## Homo sapiens DKFZp686P18130 (Ferrochelatase)

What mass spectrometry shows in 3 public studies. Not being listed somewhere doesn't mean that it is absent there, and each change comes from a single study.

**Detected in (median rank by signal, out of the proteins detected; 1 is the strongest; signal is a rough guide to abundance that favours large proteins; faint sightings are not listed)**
T24 cells: no. 2300 of 5700 (1 study)
AML cells: no. 2700 of 5700 (1 study)
blood platelets: no. 2400 of 4100 (1 study)